# pyrR (Bifunctional protein PyrR) in Bacillus subtilis

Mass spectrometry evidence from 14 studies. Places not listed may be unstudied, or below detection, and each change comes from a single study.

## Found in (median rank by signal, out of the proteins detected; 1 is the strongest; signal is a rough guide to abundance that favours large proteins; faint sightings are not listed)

pellicle biofilm	rank 570 of 2500 (1 study)
spores and germinating cells	rank 510 of 1500 (1 study)
cultured cells	rank 550 of 1600 (9 studies, middle half 310 to 580)
spores	rank 620 of 1500 (2 studies, 560 to 690)

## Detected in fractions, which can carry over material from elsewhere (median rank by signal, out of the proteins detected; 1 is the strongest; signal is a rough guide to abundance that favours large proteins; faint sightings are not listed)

cultured cells, cytosol	rank 290 of 1100 (1 study)

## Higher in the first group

75 g/L surfactin (10 min) vs untreated, in Bacillus subtilis strain 168 (KM0) cells grown in mineral salt medium: 1.9x (n=3)
20 h vs 8 h of biofilm growth, in pellicle biofilm of Bacillus subtilis NCIB 3610: 2.4x (n=3)
32 h vs 8 h of biofilm growth, in pellicle biofilm of Bacillus subtilis NCIB 3610: 2x (n=3)